ATP-dependent RNA helicase DDX19B (DDX19B), Homo sapiens (entries 1 to 164 of 328)

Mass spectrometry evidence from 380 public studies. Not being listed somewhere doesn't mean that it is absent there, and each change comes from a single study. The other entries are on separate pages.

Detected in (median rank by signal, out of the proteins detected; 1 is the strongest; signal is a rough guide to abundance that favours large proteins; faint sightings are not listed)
- HaCaT cells (Homo sapiens with Human alphaherpesvirus 1) — no. 520 of 5800 (1 study)
- LM2 cells — no. 640 of 7100 (1 study)
- iPSC-derived cardiomyocyte differentiation culture — no. 530 of 4400 (1 study)
- HFFF-TERT fibroblasts (Homo sapiens with human cytomegalovirus) — no. 650 of 5800 (1 study)
- blastocyst — no. 700 of 5800 (1 study)
- differentiated neural progenitor cells — no. 750 of 5900 (1 study)
- tear fluid — no. 560 of 3100 (3 studies, 430 to 1300)
- MAST109 cells — no. 950 of 8700 (1 study)
- fibroblasts (Homo sapiens with human cytomegalovirus) — no. 830 of 6600 (1 study)
- renal proximal tubular epithelial cells (Homo sapiens with BK polyomavirus) — no. 910 of 7500 (1 study)
- renal proximal tubular epithelial cells — no. 920 of 7500 (1 study)
- nasal mucosa — no. 680 of 4000 (1 study)
- LUHMES cells — no. 750 of 4700 (2 studies, 570 to 940)
- HFFF-TERT fibroblasts — no. 910 of 6900 (2 studies, 840 to 990)
- fibroblasts (Homo sapiens with Murine respirovirus) — no. 950 of 7300 (1 study)
- Mast97 cells — no. 1000 of 8700 (1 study)
- fibroblasts — no. 960 of 6800 (3 studies, 790 to 1700)
- fibroblasts (Homo sapiens with Human betaherpesvirus 5) — no. 970 of 6900 (1 study)
- HFFF-TERT fibroblasts (Homo sapiens with Vaccinia virus) — no. 990 of 6900 (2 studies, 870 to 1100)
- ovarian tumor — no. 1100 of 8900 (1 study)
- liver spheroids — no. 920 of 5900 (1 study)
- KCNR cells — no. 1100 of 8700 (1 study)
- HMC3 cells — no. 1100 of 8200 (1 study)
- SEM cells — no. 1100 of 8100 (1 study)
- OCI cells — no. 680 of 2900 (1 study)
- A549 cells (Homo sapiens with Severe acute respiratory syndrome coronavirus 2) — no. 880 of 4500 (3 studies, 820 to 1700)
- Caco-2 cells — no. 960 of 5200 (3 studies, 760 to 4000)
- PNT1A cells — no. 970 of 5300 (1 study)
- MCF7-TR cells — no. 780 of 3100 (1 study)
- pancreatic islets — no. 960 of 4700 (1 study)
- urothelial cells (Homo sapiens with BK polyomavirus) — no. 1200 of 7500 (1 study)
- WI-38 cells — no. 720 of 2500 (1 study)
- PC-3 cells — no. 1000 of 5200 (3 studies, 970 to 1400)
- urothelial cells — no. 1200 of 7500 (1 study)
- 2-cell embryo — no. 1100 of 6100 (1 study)
- C3A cells — no. 860 of 3400 (1 study)
- SiHa cells — no. 560 of 1400 (1 study)
- cholangiocytes — no. 1300 of 7500 (1 study)
- THP-1 macrophages (Homo sapiens with Vaccinia virus) — no. 1300 of 7200 (1 study)
- HFFF-TERT fibroblasts (Homo sapiens with Human betaherpesvirus 5) — no. 1300 of 7000 (2 studies, 1100 to 1400)
- Flp-In T-REx 293 cells — no. 1400 of 8300 (1 study)
- HEL cells — no. 1200 of 5500 (1 study)
- T cells — no. 1000 of 4000 (3 studies, 1000 to 2000)
- medulloblastoma — no. 1400 of 7200 (1 study)
- JJN-3 cells — no. 1500 of 8400 (1 study)
- AMO-1 cells — no. 1200 of 5300 (1 study)
- thymus — no. 920 of 3100 (1 study)
- SGBS preadipocytes — no. 850 of 2600 (1 study)
- BE(2)-C cells — no. 1400 of 7400 (1 study)
- germinal vesicle oocytes — no. 1300 of 6000 (1 study)
- A431 cells — no. 1200 of 5200 (2 studies, 1100 to 1300)
- NCI-H660 cells — no. 1700 of 9500 (1 study)
- Caki-1 cells — no. 820 of 2200 (1 study)
- NCI-H292 cells — no. 1400 of 6000 (1 study)
- regulatory T cells — no. 1000 of 3100 (1 study)
- exocrine pancreas parenchyma — no. 930 of 2500 (1 study)
- olfactory mucosa — no. 1100 of 3300 (1 study)
- ventricular zone — no. 960 of 2600 (1 study)
- cartilage chondrocytes — no. 1100 of 3100 (1 study)
- blood platelets — no. 1300 of 4100 (1 study)
- K029A cells — no. 1600 of 6600 (1 study)
- CD3+ T cells — no. 1100 of 3100 (1 study)
- conventional CD4+ T cells — no. 1100 of 3000 (1 study)
- breast — no. 1000 of 2600 (1 study)
- kidney organoids — no. 1200 of 3500 (1 study)
- skeletal muscle fibers — no. 900 of 1800 (2 studies, 790 to 1000)
- A431/CCKBR cells — no. 1200 of 3500 (1 study)
- skin — no. 1200 of 3400 (5 studies, 940 to 2200)
- hepatocytes — no. 1300 of 3500 (3 studies, 1100 to 1500)
- colon — no. 1400 of 4400 (3 studies, 1000 to 2400)
- Flp-In 293 cells — no. 1900 of 7700 (1 study)
- MO3.13 cells — no. 800 of 1300 (1 study)
- peripheral blood leukemia cells — no. 1700 of 5600 (1 study)
- A549 cells — no. 1800 of 6500 (10 studies, middle half 1100 to 4200)
- SK-HEP-1 cells — no. 1300 of 3600 (1 study)
- liver — no. 1600 of 4900 (7 studies, 1400 to 4300)
- NCI-H2030 cells — no. 1600 of 5000 (1 study)
- neural stem cells — no. 2100 of 8400 (2 studies, 1700 to 2500)
- aortic smooth muscle cells — no. 1700 of 5300 (1 study)
- SH-SY5Y cells — no. 2000 of 7500 (10 studies, middle half 1300 to 3700)
- tumor interstitial fluid — no. 1100 of 2200 (1 study)
- cortical plate — no. 1200 of 2600 (1 study)
- bronchoalveolar lavage fluid — no. 1700 of 4600 (1 study)
- embryonic stem cells — no. 2200 of 8300 (2 studies, 780 to 3700)
- hepatocyte spheroids — no. 1400 of 3200 (1 study)
- NLF cells — no. 1500 of 3600 (1 study)
- adrenal gland — no. 1500 of 3600 (1 study)
- K562 cells — no. 2100 of 7000 (8 studies, middle half 980 to 3600)
- pancreatic stroma — no. 1100 of 2000 (1 study)
- H441 cells — no. 2300 of 7700 (2 studies, 1200 to 3300)
- SK-MEL-239 cells — no. 1800 of 4700 (1 study)
- synovial fibroblasts — no. 1200 of 2200 (1 study)
- RPMI-8226 cells — no. 2100 of 6200 (2 studies, 1300 to 2800)
- monocyte-derived macrophages — no. 1600 of 3900 (2 studies, 1400 to 1800)
- NCI-H929 cells — no. 2400 of 8500 (1 study)
- skeletal muscle — no. 1300 of 2300 (4 studies, 740 to 1600)
- OMM2.5 cells — no. 1600 of 3400 (1 study)
- OVCAR-8 cells — no. 2200 of 6300 (2 studies, 1300 to 3000)
- iPSC-derived endothelial cells — no. 2200 of 6700 (1 study)
- interventricular septum — no. 2000 of 5400 (1 study)
- mitral valve — no. 1500 of 3000 (1 study)
- sperm — no. 1300 of 2200 (2 studies, 1100 to 1500)
- AC16 cells — no. 2200 of 6500 (2 studies, 990 to 3500)
- MM.1S cells — no. 2300 of 6900 (4 studies, 1200 to 5400)
- myocardium — no. 2200 of 6000 (1 study)
- HEK293T cells — no. 2400 of 7000 (17 studies, middle half 1300 to 4300)
- iPSC-derived macrophages — no. 2400 of 7200 (2 studies, 1500 to 3400)
- blood neutrophils — no. 1900 of 4100 (5 studies, 1700 to 2200)
- stratum corneum — no. 1700 of 3500 (1 study)
- myotubes — no. 2000 of 4800 (1 study)
- hippocampus — no. 2200 of 5300 (1 study)
- HaCaT cells — no. 2600 of 7700 (2 studies, 520 to 4700)
- hTERT RPE-1 cells — no. 2600 of 7800 (2 studies, 1100 to 4200)
- luminal progenitor cells — no. 2300 of 5800 (1 study)
- entorhinal cortex — no. 2100 of 4800 (1 study)
- craniopharyngioma — no. 2200 of 5300 (1 study)
- WM-266-4 cells — no. 1500 of 2500 (1 study)
- CD4+ T cells — no. 2100 of 4900 (2 studies, 1000 to 3200)
- meningioma — no. 1400 of 2100 (1 study)
- colon cancer cells — no. 2400 of 6100 (1 study)
- SU-DIPGXIII cells — no. 1600 of 2600 (1 study)
- infrarenal aorta — no. 1500 of 2300 (1 study)
- dermal fibroblasts — no. 2400 of 5800 (2 studies, 1400 to 3300)
- THP-1 cells — no. 2500 of 6200 (4 studies, 2000 to 3300)
- ovarian carcinoma — no. 2100 of 4400 (1 study)
- AsPC-1 cells — no. 2300 of 5300 (2 studies, 870 to 3800)
- brain endothelial cells — no. 2900 of 8500 (1 study)
- 22Rv1 cells — no. 2400 of 5600 (2 studies, 1900 to 2900)
- midbrain organoids — no. 2100 of 4400 (2 studies, 980 to 3300)
- proximal tubular epithelial cells — no. 2600 of 6400 (1 study)
- keratinocytes — no. 2200 of 4600 (2 studies, 1700 to 2700)
- lymphoma cell lines — no. 3100 of 9100 (1 study)
- CA1 region of hippocampus — no. 2400 of 5300 (1 study)
- HPAC cells — no. 2500 of 6100 (1 study)
- iPS cells — no. 2600 of 6600 (2 studies, 840 to 4400)
- Huh7 xenograft tumor (Homo sapiens with Mus musculus) — no. 2200 of 4400 (1 study)
- Huh7 cells — no. 2800 of 7300 (4 studies, 1200 to 4700)
- liver endothelial cells — no. 3000 of 8400 (1 study)
- endothelial colony forming cells — no. 3000 of 8300 (1 study)
- perirhinal cortex — no. 2400 of 4900 (1 study)
- NBL-S cells — no. 2100 of 3900 (1 study)
- MUTZ-3 cells — no. 2200 of 4200 (1 study)
- iPSC-derived neurons — no. 2900 of 6600 (3 studies, 1800 to 5500)
- kidney endothelial cells — no. 3300 of 8500 (1 study)
- NCI-H1975 cells — no. 2000 of 3000 (1 study)
- A1847 cells — no. 2400 of 4400 (1 study)
- HMy2.C1R cells — no. 3200 of 7700 (1 study)
- blood outgrowth endothelial cells — no. 3300 of 8300 (1 study)
- frontal lobe — no. 2000 of 3000 (1 study)
- U2OS cells — no. 2700 of 5400 (5 studies, 1500 to 5200)
- induced pluripotent stem cells — no. 3200 of 7600 (6 studies, 510 to 3800)
- glioblastoma cells — no. 3400 of 8700 (2 studies, 1900 to 4900)
- right atrial appendage — no. 2300 of 3900 (1 study)
- A2780 cells — no. 2600 of 4800 (2 studies, 930 to 4200)
- carotid atherosclerotic plaque — no. 2500 of 4400 (1 study)
- Merkel cell carcinoma xenograft tumor (Homo sapiens with Mus musculus) — no. 3900 of 11000 (1 study)
- mesenchymal stem cells — no. 3200 of 7500 (1 study)
- colorectal cancer organoids — no. 3000 of 6300 (2 studies, 1600 to 4300)
- aortic endothelial cells — no. 3500 of 8600 (1 study)
- NCI-H838 cells — no. 2100 of 3100 (1 study)
- LP-1 cells — no. 3400 of 8100 (1 study)
- metastatic pancreatic ductal adenocarcinoma tumor — no. 3200 of 7000 (1 study)
- articular chondrocytes — no. 3200 of 7200 (1 study)
- mammary epithelial and breast cancer cell lines — no. 2500 of 4300 (1 study)